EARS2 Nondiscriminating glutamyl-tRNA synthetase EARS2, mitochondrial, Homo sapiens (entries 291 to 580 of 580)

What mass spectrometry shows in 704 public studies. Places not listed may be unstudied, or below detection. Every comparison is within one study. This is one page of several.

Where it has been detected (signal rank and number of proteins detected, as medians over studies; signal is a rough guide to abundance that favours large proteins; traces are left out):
  glioma stem cells | #3800 of 8500 (2 studies, 3400 to 4100)
  mammary epithelial and breast cancer cell lines | #2700 of 4300 (1 study)
  MDA-MB-231 cells | #3300 of 6600 (11 studies, middle half 3000 to 3600)
  naive pluripotent stem cells | #2700 of 4300 (1 study)
  SK-MEL-2 cells | #3300 of 6600 (1 study)
  right atrial appendage | #2600 of 3900 (1 study)
  Jurkat cells | #3400 of 7000 (10 studies, middle half 3000 to 3900)
  kidney tubules | #2900 of 5000 (1 study)
  limbal epithelial stem cells | #2600 of 4100 (1 study)
  ovarian carcinoma | #2700 of 4400 (1 study)
  MOLM-13 cells | #3600 of 7600 (2 studies, 3200 to 3900)
  SK-MEL-147 cells | #3700 of 8000 (1 study)
  DLD-1 cells | #3700 of 7800 (4 studies, 2400 to 4000)
  cerebellum | #2600 of 3900 (1 study)
  white matter | #3400 of 6900 (1 study)
  BT-20 cells | #3700 of 8100 (1 study)
  liver metastasis | #3500 of 7000 (1 study)
  HMy2.C1R cells | #3700 of 7700 (1 study)
  HCT-15 cells | #3200 of 5900 (2 studies, 2500 to 3900)
  T2 cells | #2900 of 4700 (1 study)
  foreskin fibroblasts | #3600 of 7200 (1 study)
  frontal cortex | #3000 of 5300 (2 studies, 2500 to 3600)
  OVSAHO cells | #3000 of 5000 (1 study)
  transplanted colon organoids | #2900 of 4700 (1 study)
  ARPE-19 cells | #3800 of 8300 (1 study)
  BT-474 cells | #3300 of 6100 (3 studies, 3100 to 3800)
  AC16 cells | #3400 of 6500 (2 studies, 3000 to 3700)
  TEX cells | #3500 of 6800 (1 study)
  head and neck squamous cell carcinoma tumor | #4000 of 9200 (1 study)
  pericytes (Homo sapiens with Human immunodeficiency virus 1 with Severe acute respiratory syndrome coronavirus 2) | #3400 of 6500 (1 study)
  pelvis bone marrow | #3100 of 5500 (1 study)
  MEG-01 cells | #3600 of 7300 (2 studies, 3400 to 3900)
  brain microvascular endothelial cells | #2900 of 4500 (2 studies, 2800 to 2900)
  HSMM-C3 cells | #2800 of 4100 (1 study)
  HCCLM3 cells | #3300 of 5800 (1 study)
  T cells | #2900 of 4400 (1 study)
  placenta barrier model | #3600 of 7000 (1 study)
  Ishikawa cells | #2700 of 3900 (1 study)
  HFFF2 cells | #3500 of 6700 (1 study)
  HCC1937 cells | #2800 of 4100 (1 study)
  colon goblet cells | #3600 of 6800 (1 study)
  Huh7 xenograft tumor (Homo sapiens with Mus musculus) | #2900 of 4400 (1 study)
  skull | #3100 of 5100 (1 study)
  myotubes | #3100 of 4800 (1 study)
  DU145 cells | #3500 of 6200 (2 studies, 2900 to 4000)
  pericytes (Homo sapiens with Severe acute respiratory syndrome coronavirus 2) | #3600 of 6500 (1 study)
  SUM159PT cells | #3400 of 6000 (4 studies, 2800 to 3700)
  PNT1A cells | #3200 of 5300 (1 study)
  gingival fibroblasts (Homo sapiens with Human alphaherpesvirus 1) | #3200 of 5200 (1 study)
  Merkel cell carcinoma xenograft tumor (Homo sapiens with Mus musculus) | #4600 of 11000 (1 study)
  pancreatic tumor | #4000 of 8200 (2 studies, 4000 to 4100)
  COR-L24 cells | #4100 of 8500 (1 study)
  HFFF-TERT fibroblasts (Homo sapiens with Human betaherpesvirus 5) | #3900 of 7800 (1 study)
  HEK293A cells | #3000 of 4400 (1 study)
  iPSC-derived dopaminergic neurons | #4200 of 8800 (1 study)
  hTERT RPE-1 cells | #4000 of 7800 (2 studies, 2900 to 5100)
  H441 cells | #4000 of 7700 (2 studies, 3800 to 4200)
  SW1990 cells | #3800 of 7000 (1 study)
  stem cell-derived islets | #3100 of 4700 (1 study)
  dermal fibroblasts | #3600 of 6400 (3 studies, 3000 to 4900)
  pancreatic stroma | #3300 of 5300 (1 study)
  low-grade serous ovarian carcinoma cell lines | #3400 of 5500 (1 study)
  U-937 cells | #3700 of 6400 (3 studies, 3400 to 4100)
  liver sinusoidal endothelial cells | #3800 of 6800 (1 study)
  substantia nigra | #3300 of 5200 (1 study)
  H460 cells | #3700 of 6500 (1 study)
  synovial fibroblasts | #3500 of 6000 (1 study)
  enteroids | #3600 of 6300 (1 study)
  mammary xenograft tumor (Homo sapiens with Mus musculus) | #4200 of 8300 (1 study)
  KBM-7 cells | #4000 of 7500 (1 study)
  LM2 cells | #4000 of 7400 (1 study)
  SNU-C5 cells (Homo sapiens with Escherichia coli) | #4400 of 9100 (1 study)
  RC-K8 cells | #4100 of 7800 (1 study)
  lung | #4600 of 9800 (2 studies, 4300 to 4900)
  prostate cancer organoids | #3900 of 7100 (1 study)
  peripheral blood leukemia cells | #3400 of 5500 (1 study)
  KMS-34 cells | #3200 of 4700 (1 study)
  synovial membrane | #3900 of 7000 (1 study)
  microglia | #3900 of 7200 (1 study)
  Hep3B2.1-7 cells | #3800 of 6600 (1 study)
  THP-1 macrophages | #3500 of 5600 (4 studies, 1600 to 3700)
  HEK293 Flp-In cells | #4300 of 8400 (1 study)
  Ramos cells | #3800 of 6700 (2 studies, 3600 to 4000)
  bone marrow mesenchymal stromal cells | #3600 of 5800 (1 study)
  SK-N-BE(2) cells (Homo sapiens with Human alphaherpesvirus 3) | #3500 of 5600 (1 study)
  granulosa cells | #3200 of 4600 (1 study)
  LX-2 cells | #4000 of 7300 (2 studies, 4000 to 4100)
  A375R cells | #3600 of 5600 (1 study)
  testis | #3600 of 5700 (1 study)
  ovarian tumor | #4300 of 8100 (2 studies, 4200 to 4300)
  LS174T cells | #3700 of 6000 (1 study)
  peripheral blood AML blasts | #3600 of 5500 (1 study)
  RCC4 cells | #3900 of 6300 (1 study)
  SNU-C5 cells | #4300 of 8000 (1 study)
  DKFZ-BT40 cells | #3700 of 5600 (1 study)
  SNU-423 cells | #4000 of 6600 (1 study)
  astrocytes | #3700 of 5600 (1 study)
  umbilical vein endothelial cells | #4000 of 6500 (1 study)
  endothelial colony forming cells | #4500 of 8300 (1 study)
  LPS141 cells | #4000 of 6600 (1 study)
  HaCaT cells (Homo sapiens with Human alphaherpesvirus 1) | #3700 of 5800 (1 study)
  2-cell embryo | #3900 of 6100 (1 study)
  PC-3 cells | #4300 of 7500 (5 studies, 3500 to 5600)
  esophagus | #3800 of 5900 (2 studies, 3500 to 4200)
  OCI-AML3 cells | #3900 of 6000 (1 study)
  leukemic stem/progenitor cells | #4400 of 7800 (1 study)
  hepatic stellate cells | #4000 of 6400 (1 study)
  fibroblasts (Homo sapiens with human cytomegalovirus) | #4100 of 6600 (1 study)
  iPSC-derived midbrain progenitor cells | #4100 of 6700 (1 study)
  articular chondrocytes | #4300 of 7200 (1 study)
  breast | #3900 of 5900 (1 study)
  LGG275 astrocytoma cells | #3700 of 5300 (1 study)
  astrocytes (Homo sapiens with Human immunodeficiency virus 1 with Severe acute respiratory syndrome coronavirus 2) | #3800 of 5600 (1 study)
  glioblastoma cells | #4300 of 7200 (3 studies, 2200 to 4600)
  iPSC-derived retinal pigment epithelium | #4500 of 7600 (1 study)
  tumor | #4100 of 6200 (1 study)
  astrocytes (Homo sapiens with Severe acute respiratory syndrome coronavirus 2) | #3900 of 5600 (1 study)
  iPSC-derived neuronal cells | #4600 of 7600 (1 study)
  CD34+ hematopoietic stem/progenitor cells | #4400 of 7000 (1 study)
  cholangiocytes | #4600 of 7500 (1 study)
  HUVEC-CS cells | #4100 of 5900 (1 study)
  germinal vesicle oocytes | #4200 of 6000 (1 study)
  pancreatic neuroendocrine neoplasm | #4600 of 7000 (1 study)
  kidney endothelial cells | #5100 of 8500 (1 study)
  liver endothelial cells | #5200 of 8400 (1 study)
  SEM cells | #5100 of 8100 (1 study)
  HFFF-TERT fibroblasts (Homo sapiens with human cytomegalovirus) | #4800 of 7300 (1 study)
  OPM-2 cells | #5100 of 8100 (1 study)
  LP-1 cells | #5200 of 8100 (1 study)
  brain endothelial cells | #5300 of 8500 (1 study)
  lung endothelial cells | #5300 of 8500 (1 study)
  SaOS-2 cells | #4900 of 7000 (1 study)
  T-ALL cells | #5100 of 7500 (1 study)
  cardiac endothelial cells | #5400 of 8400 (1 study)
  blood outgrowth endothelial cells | #5500 of 8300 (1 study)
  aortic endothelial cells | #5800 of 8600 (1 study)

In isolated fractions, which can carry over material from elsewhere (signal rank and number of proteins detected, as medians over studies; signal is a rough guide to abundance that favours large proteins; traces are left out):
  K562 cells, mitochondria | #330 of 3100 (1 study)
  HEK293 cells, mitochondria | #510 of 2700 (3 studies, 230 to 1700)
  SHEP21N cells, membranes | #670 of 3200 (1 study)
  HAP1 cells, mitochondria | #640 of 2700 (1 study)
  metastatic melanoma tissue, extracellular vesicles | #1000 of 6000 (1 study)
  HEK293T cells, mitochondria | #740 of 2800 (3 studies, 620 to 850)
  cerebral cortex, synaptoneurosomes | #1200 of 5400 (1 study)
  plasma cells, cell surface | #1000 of 3500 (1 study)
  angular gyrus, sarkosyl-insoluble fraction | #1500 of 7500 (1 study)
  HCT116 cells, nucleus | #1200 of 4700 (1 study)
  IMR-90 cells, insoluble fraction | #1800 of 7300 (1 study)

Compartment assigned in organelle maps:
  mitochondrion | U2OS cells, NCI-H1975 cells, NCI-H2009 cells, Flp-In 293 cells, MRC-5 cells, fibroblasts, HFFF2 cells, liver, HEK293 cells, SGBS adipocytes, iPSC-CMs, CFBE41o- cells, A549 cells

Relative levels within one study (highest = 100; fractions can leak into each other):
  biliary tract cancer cell lines 100, soft tissue cancer cell lines 66, endometrium cancer cell lines 56, autonomic ganglia cancer cell lines 55, down to haematopoietic and lymphoid cancer cell lines 28
  LCC2 cells 100, MCF7 cells 95, HCC1937 cells 78, BT-549 cells 75, down to HCC1187 cells 53
  HCC2157 cells 100, HCC1599 cells 84, MDA-MB-453 cells 84, HCC1937 cells 61, down to MDA-MB-231 cells 50
  induced pluripotent stem cells 100, embryoid bodies 79, foreskin fibroblasts 55
  SU.86.86 cells 100, TT cells 88, KYSE-270 cells 51, COR-L24 cells 40
  induced pluripotent stem cells 100, iPSC-derived endothelial cells 48, HUVEC 14
  HepG2 cells 100, HLE cells 56, HLF cells 52, Hep3B cells 48, down to SNU-387 cells 10
  MCF7 cells 100, SK-MEL-2 cells 92, A431 cells 85, Jurkat cells 83, down to SK-MEL-147 cells 48
  PANC-1 cells 100, HPAC cells 91, Panc 10.05 cells 82, AsPC-1 cells 81, down to MIA PaCa-2 cells 37
  HepG2 cells 100, HLE cells 55, HLF cells 51, Hep3B cells 48, down to SNU-387 cells 10
  GIN28 cells 100, astrocytes 68, GIN31 cells 66, GIN8 cells 42
  fractions of neural stem cells: cytosol 100, whole 88, nucleus 34
  MOLM-16 cells 100, K562 cells 52, NOMO-1 cells 46
  fractions of MDA-MB-231 cells: motile vesicles 100, blebbisomes 46, large extracellular vesicles 17, small extracellular vesicles 14

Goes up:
  6 Gy irradiation (48 h) vs untreated, in PBRM1 knockout cells, in human 1BR3-hTERT immortalized fibroblasts: 1.3× (n=2)
  RTCB knockout vs non-targeting control, both pre-treated with interferon alpha, in human A549 lung adenocarcinoma cells pre-treated with interferon alpha: 1.5× (n=4)
  adrenocortical tumour vs normal adrenal tissue, in adrenal gland tissue from children: 1.5× (n=32)
  EBV infection (4 days) vs uninfected, in primary B cells isolated from human peripheral blood and cultured: 1.5× (n=3)
  EBV infection (7 days) vs uninfected, in primary B cells isolated from human peripheral blood and cultured: 1.5× (n=3)
  EBV infection (14 days) vs uninfected, in primary B cells isolated from human peripheral blood and cultured: 1.5× (n=3)
  EBV infection (28 days) vs uninfected, in primary B cells isolated from human peripheral blood and cultured: 1.5× (n=3)
  cortical organoids (BrainPhys medium) vs undifferentiated iPSCs, in 10-week cortical organoids differentiated from human induced pluripotent stem cells vs human induced pluripotent stem cells (UCLiOO017-A-1 line): 1.5× (n=3)
  rosiglitazone vs solvent control, in adipocytes differentiated in culture from stromal vascular fraction cells of human subcutaneous adipose tissue: 2.3× (n=7)
  CB039 (24 h) vs DMSO, in human HCT-116 colon cancer cells: 1.5× (n=4)
  indisulam (24 h) vs DMSO, in human HCT116 cells: 1.6× (n=6)
  AAV5 triple transfection (72 h) vs mock transfection, in human FreeStyle 293-F (HEK293) suspension cells: 3.3× (n=3)
  ATPAF1, ATPAF2 and FMC1 triple knockout vs wild type, in mitoplasts from human HEK293 cells: 1.7× (n=2)
  narciclasine (24 h) vs DMSO, in human HMC3 microglial cells: 1.6× (n=3)
  Torin2 (24 h) vs DMSO, in human HMC3 microglial cells: 2× (n=3)
  iPSC 201B7 vs parental dermal fibroblasts, in human induced pluripotent stem cells 201B7 vs human dermal fibroblasts HDF1388 in culture: 1.8× (n=3)
  day 13 of differentiation vs day 0 iPSCs, in human Ff-I01 iPSCs differentiated into hepatocyte-like cells in 2D culture: 1.5× (n=3)
  day 17 of differentiation vs day 0 iPSCs, in human Ff-I01 iPSCs differentiated into hepatocyte-like cells in 2D culture: 3.3× (n=2)
  day 21 of differentiation vs day 0 iPSCs, in human Ff-I01 iPSCs differentiated into hepatocyte-like cells in 2D culture: 2.5× (n=3)
  differentiation day 3 (72 h) vs proliferating myoblasts (day -1), in immortalized human KM155C25 skeletal muscle satellite cells: 1.3× (n=3)
  differentiation day 4 (96 h) vs proliferating myoblasts (day -1), in immortalized human KM155C25 skeletal muscle satellite cells: 1.4× (n=3)
  LNCaP prostate cancer cells vs benign RWPE-1 cells, both in MEM, in human LNCaP prostate cancer cells vs human RWPE-1 benign prostate epithelial cells: 2.1× (n=3)
  day 120 vs day 40 in hSYN1::dTomato+ neurons, in hSYN1::dTomato-positive cells FACS-sorted from telencephalic organoids grown from human H9 dual reporter stem cells: 1.4× (n=3)
  day 59 duct-like organoids vs day 13 pancreatic progenitors, in pancreatic cells differentiated in vitro from human embryonic stem cell line HUES8: 1.8× (n=3)
  HFrEF with right ventricular dysfunction vs non-failing donor hearts, in right ventricular myocardium of human hearts: 1.5× (n=10)
  MVA infection (12 h) vs mock-infected (12 h), in PMA-differentiated human THP-1 macrophages: 1.4× (n=2)
  MVA infection with cytosine arabinoside (12 h) vs mock-infected (12 h), in PMA-differentiated human THP-1 macrophages: 1.4× (n=2)
  etoposide-resistant WERI-ETOR vs parental WERI-RB1, in human WERI-RB1 retinoblastoma cells: 1.8× (n=5)

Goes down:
  PRDX6 knockdown vs control siRNA, in human A549 lung carcinoma cells: quantified only in Control (n=3)
  SARS-CoV-2 infection vs mock, both vehicle-treated, in primary normal human bronchial epithelial cells (NHBE) grown in culture: 1.6× (n=6)
  BT-549 triple-negative breast cancer cells vs non-tumorigenic MCF-10A cells, in human BT-549 breast cancer cells vs human MCF-10A breast epithelial cells: 2.6× (n=9)
  hESC-macrophage engraftment vs no macrophages, day 3, in engineered cardiac microtissues from human embryonic stem cell-derived cardiomyocytes and fibroblasts: 2.1× (n=7)
  day 25 vs day 0 of differentiation, in human cerebral organoids derived from stem cells: 2× (n=4)
  day 43 vs day 0 of differentiation, in human cerebral organoids derived from stem cells: 2.3× (n=4)
  day 70 vs day 0 of differentiation, in human cerebral organoids derived from stem cells: 2.3× (n=4)
  day 120 vs day 0 of differentiation, in human cerebral organoids derived from stem cells: 2.2× (n=4)
  cysteine vs untreated, in human cultured cells: 1.9× (n=3)
  embryoid body differentiation vs undifferentiated stem cells, in embryoid bodies differentiated from human HS980 embryonic stem cells vs human HS980 embryonic stem cells: 1.4× (n=3)
  cerebral amyloid angiopathy vs non-demented controls (Braak 0-3), in frontal cortex tissue homogenates from human donors: 1.6× (n=5)
  40 µM berberine vs DMSO control, in human HCT116 colon cancer cells: quantified only in control (n=3, technical repeats)
  GTPBP8 knockout vs wild type, in mitochondria isolated from human HEK293 cells: 3.3× (n=3)
  COX6B1 knockout vs wild type, in human HEK293 cells: 2.5× (n=3)
  ATP5F1B knockout vs wild type, in human HEK293 cells: 1.8× (n=3)
  SDHA knockout vs control, in human HEK293 cells: 1.7× (n=3)
  MLN4924 (2 µM, 24 h) vs DMSO, in human HEK293T cells: 1.5× (n=3)
  chronic heat stress 39 °C for 4 days vs 37 °C, wild type, in human HEK293T cells: 2.1× (n=3)
  chronic heat stress 39 °C for 1 day vs 37 °C, Hsp90α knockout, in human HEK293T cells: 1.9× (n=3)
  chronic heat stress 39 °C for 4 days vs 37 °C, Hsp90α knockout, in human HEK293T cells: 2.3× (n=3)
  chronic heat stress 39 °C for 1 day vs 37 °C, Hsp90β knockout, in human HEK293T cells: 2× (n=3)
  chronic heat stress 39 °C for 4 days vs 37 °C, Hsp90β knockout, in human HEK293T cells: 2.7× (n=3)
  elesclomol with CuCl2 vs vehicle (DMSO), in human HT-1080 fibrosarcoma cells: 2× (n=3)
  hydrogen peroxide (2 h, lysed 24 h later) vs untreated, in proliferative early-passage human IMR90 lung fibroblasts: 1.9× (n=3)
  day 2 vs day 0 of neuronal differentiation, in H9 human embryonic stem cells differentiating into induced neurons by NGN2 induction: 1.3× (n=2)
  day 4 vs day 0 of neuronal differentiation, in H9 human embryonic stem cells differentiating into induced neurons by NGN2 induction: 1.5× (n=2)
  day 6 vs day 0 of neuronal differentiation, in H9 human embryonic stem cells differentiating into induced neurons by NGN2 induction: 1.8× (n=2)
  day 8 vs day 0 of neuronal differentiation, in H9 human embryonic stem cells differentiating into induced neurons by NGN2 induction: 2× (n=2); this study has 2 more such comparisons
  iPSC-derived endothelial cells (day 21) vs undifferentiated iPSCs, in human iPSC-derived endothelial cells vs human induced pluripotent stem cells: 2× (n=3)
  day 3 of neuronal differentiation vs undifferentiated iPSCs, in human KOLF2.1J iPSCs differentiated into neurons in culture: 1.5× (n=5)
  day 7 of neuronal differentiation vs undifferentiated iPSCs, in human KOLF2.1J iPSCs differentiated into neurons in culture: 1.8× (n=5)
  day 10 of neuronal differentiation vs undifferentiated iPSCs, in human KOLF2.1J iPSCs differentiated into neurons in culture: 1.7× (n=5)
  day 14 of neuronal differentiation vs undifferentiated iPSCs, in human KOLF2.1J iPSCs differentiated into neurons in culture: 1.6× (n=5)
  day 21 of neuronal differentiation vs undifferentiated iPSCs, in human KOLF2.1J iPSCs differentiated into neurons in culture: 1.6× (n=5)
  day 4 of differentiation vs day 0 iPSCs, in human Ff-I01 iPSCs differentiated into hepatocyte-like cells in 2D culture: 1.3× (n=2)
  chronic BRAF-inhibitor resistant vs parental, both DMSO-treated, in human K029A melanoma cells: 1.4× (n=3)
  heat shock (1 h recovery) vs mock shock, in NP-40-soluble proteins of human K562 cells: 1.5× (n=3)
  heat shock (2 h recovery) vs mock shock, in NP-40-soluble proteins of human K562 cells: 1.4× (n=3)
  heat shock (3 h recovery) vs mock shock, in NP-40-soluble proteins of human K562 cells: 1.5× (n=3)
  MYLIP knockdown vs non-targeting control, in lysosomes isolated by Lyso-IP from human K562 CRISPRi cells (total lysosomal extract): 1.6× (n=3)
  hepatocellular carcinoma tumor vs adjacent non-tumor tissue, in liver tissue from patients with hepatocellular carcinoma: 1.9× (n=124)
  hepatocellular carcinoma tumor vs matched adjacent non-tumor tissue, in liver tissue of hepatocellular carcinoma patients: 2.5× (n=8)
  lymphocyte-rich hepatocellular carcinoma vs adjacent normal tissue, in formalin-fixed paraffin-embedded liver tissue from patients with hepatocellular carcinoma: 2× (n=13)
  day 15 of differentiation vs day 0, wild type, in human LUHMES cells differentiated towards neurons in culture: 2.5× (n=3)
  long-term estrogen-deprived (LTED) vs parental, both serum-starved and unstimulated, in human MCF7 breast cancer cells: 1.9× (n=3)
  long-term estrogen-deprived (LTED) cells in their own estrogen-free medium vs parental cells in normal medium, in human MCF7 breast cancer cells: 1.8× (n=3)
  long-term estrogen deprivation vs parental regular medium, in human MCF7 breast cancer cells: 1.7× (n=3)
  TR-57 (150 nM, 48 h) vs DMSO vehicle, in human MDA-MB-231 triple-negative breast cancer cells: 2.3× (n=11)
  MDA-MB-231 triple-negative breast cancer cells vs non-tumorigenic MCF-10A cells, in human MDA-MB-231 breast cancer cells vs human MCF-10A breast epithelial cells: 3.6× (n=9)
  acinar cell carcinoma vs normal, in formalin-fixed paraffin-embedded pancreas tissue from people: 2.2× (n=9)
  5 uM brequinar (7 days) vs DMSO, in human PaTu-8902 pancreatic cancer cells: 1.4× (n=3)
  PC3 prostate cancer cells vs benign RWPE-1 cells, both in MEM, in human PC3 prostate cancer cells vs human RWPE-1 benign prostate epithelial cells: 2.2× (n=3)
  day 8 vs day 0 of neuronal induction, 2D culture, in human ReNcell neural stem cells differentiated into neurons: 1.7× (n=2)
  day 18 vs day 0 of neuronal induction, 2D culture, in human ReNcell neural stem cells differentiated into neurons: 1.5× (n=2)
  day 3 vs day 0 of neuronal induction, 3D culture, in human ReNcell neural stem cells differentiated into neurons: 1.9× (n=2)
  day 8 vs day 0 of neuronal induction, 3D culture, in human ReNcell neural stem cells differentiated into neurons: 1.6× (n=2)
  day 18 vs day 0 of neuronal induction, 3D culture, in human ReNcell neural stem cells differentiated into neurons: 1.6× (n=2)
  10 µM TBBPA vs DMSO (4 days), in in vitro differentiated human SGBS adipocytes: 1.5× (n=4)
  10 µM TBBPA vs DMSO (8 days), in in vitro differentiated human SGBS adipocytes: 2.2× (n=4)
  8 days vs 0 min of differentiation, in human pluripotent stem cells differentiating into cerebral organoids: 1.3× (n=4)
  FB23-2 (8 µM, 24 h) vs DMSO, in patient-derived SU-DIPGXIII diffuse midline glioma cells: 1.8× (n=3)
  MZ1-resistant vs parental, in human SUM159 breast cancer cells: 1.7× (n=4)
  2% DMSO vs N2B27 medium without DMSO, in human naive pluripotent stem cells differentiated in 2D culture toward trophectoderm: 1.8×

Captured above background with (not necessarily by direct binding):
  3xFLAG-AMBRA1 pull-down vs 3xFLAG alone, in anti-FLAG pull-downs from human BT-12 atypical teratoid rhabdoid tumor cells: 2.6× (n=5)
  3xFLAG-AMBRA1 pull-down vs 3xFLAG alone, both with pevonedistat, in anti-FLAG pull-downs from human BT-12 atypical teratoid rhabdoid tumor cells: 2.5× (n=5)
  FLAG-TurboID-UPF1 vs FLAG-TurboID alone, in wild-type cells, in streptavidin pull-downs of biotinylated proteins from human Flp-In T-REx 293 cells expressing FLAG-TurboID constructs: quantified only in UPF1 WT (n=3)
  PARP10 pull-down vs control pull-down, in His-PARP10 pull-downs from human HCT116 cell lysate: quantified only in PARP10 (n=4)
  SH-SZT2 pull-down (starved) vs SH-GFP pull-down, in anti-Strep pull-downs from human HEK293 Flp-In T-REx cells inducibly expressing SH-tagged bait: quantified only in SZT2 starved (n=6)
  GTPBP8-BirA* vs mitochondrial targeting sequence-BirA* control, in streptavidin pull-downs of biotinylated proteins from mitochondria of human HEK293 Flp-In T-REx cells expressing BirA* fusions: 8.2× (n=3)
  GTPBP8 S124A-BirA* vs mitochondrial targeting sequence-BirA* control, in streptavidin pull-downs of biotinylated proteins from mitochondria of human HEK293 Flp-In T-REx cells expressing BirA* fusions: 6.7× (n=3)
  SLC6A8 wild-type pull-down vs GFP alone, in Strep-Tactin pull-downs from human HEK293 Jump-In cells expressing Strep-HA tagged bait: quantified only in SLC6A8 WT (n=2)
  eGFP-FAN1 pull-down vs parental cells without GFP-FAN1, in GFP-Trap pull-downs from nuclear-enriched extracts of human HEK293 Flp-In T-REx cells: 10× (n=4)
  CPOX-HA pull-down vs mock, in anti-HA pull-downs from human HEK293 cells: 2× (n=4)
  anti-SSBP1 antibody vs control IgG, in antibody-guided proximity-labeling pull-downs from human HEK293T cells: 11× (n=3)
  anti-TOMM20 antibody vs control IgG, in antibody-guided proximity-labeling pull-downs from human HEK293T cells: 6× (n=3)
  Halo-SAP25 del21-40 pull-down vs Halo alone, in Halo-tag affinity purifications from transiently transfected human 293T cells: quantified only in SAP25 del21-40 (n=3)
  Af1521 beads vs empty beads, with wild-type PARP14 expressed, in Af1521 macrodomain pull-downs from human HEK293T cells expressing YFP-PARP14 vs empty control-bead pull-downs from human HEK293T cells expressing YFP-PARP14: 2.5× (n=5, technical repeats)
  Af1521 beads vs empty beads, with macrodomain 1 mutant PARP14 expressed, in Af1521 macrodomain pull-downs from human HEK293T cells expressing YFP-PARP14 vs empty control-bead pull-downs from human HEK293T cells expressing YFP-PARP14: 2.8× (n=5, technical repeats)
  NUDT5 Y74F-3xFlag pull-down vs untagged control pull-down, in anti-FLAG pull-downs from human HEK293T cells: 3.1× (n=3, technical repeats)

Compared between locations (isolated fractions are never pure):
  density fraction 7 (mitochondria-enriched EVs) vs fraction 4 (endo-lysosomal-enriched EVs), in extracellular vesicles isolated by density gradient from postmortem brain tissue of individuals with Alzheimer's disease: 3.9× higher (n=8)
  density fraction 8 vs fraction 1, in extracellular vesicles isolated by density gradient from postmortem brain tissue of individuals with Alzheimer's disease: 19× higher (n=5)
  membrane/organelle fraction vs cytosol, resting cells, in Homo sapiens CD4+ T cells: 4× higher (n=3)
  fibroblasts vs iPSCs, in Homo sapiens: 1.8× lower (n=3)
  foreskin fibroblasts vs H9 embryonic stem cells, in Homo sapiens: 1.5× lower (n=3)
  foreskin fibroblasts vs HS980 embryonic stem cells, in Homo sapiens: 1.4× lower (n=3)
  microsomes vs cell lysate, in human HEK293T cells expressing cleavable epitope-tagged REEP5: 3× lower (n=3)
  hepatic stellate cells vs hepatocytes, in Homo sapiens: 6.4× lower (n=3)
  HepG2 cells vs PH5CH hepatocytes, in Homo sapiens: 2.8× higher (n=3)
  HLE cells vs PH5CH hepatocytes, in Homo sapiens: 1.5× higher (n=3)
  HT-29 cells vs iPSCs, in Homo sapiens: 1.3× lower (n=3)
  HUVECs vs iPSCs, in Homo sapiens: 5.6× lower (n=3)
  KURAMOCHI vs NIHOVCAR3 cells, in Homo sapiens: 2.2× higher (n=6)
  KURAMOCHI vs CAOV3 cells, in Homo sapiens: 2.3× higher (n=6)
  liver sinusoidal endothelial cells vs hepatocytes, in Homo sapiens: 4.6× lower (n=3)
  MoVes vs small EVs, in extracellular vesicles from human MDA-MB-231 breast cancer cells: 7.1× higher (n=3)
  nucleus vs whole cell input, in human neural stem cells: 2.3× lower (n=4)
  nucleus vs cytosol, in human neural stem cells: 2.6× lower (n=4)
  ductal organoids vs exocrine tissue, in Homo sapiens: 3.3× lower (n=2)
  RKO cells vs iPSCs, in Homo sapiens: 1.3× lower (n=3)
  SCC-25 cells vs HSC-6 cells, in Homo sapiens: 2× lower (n=3)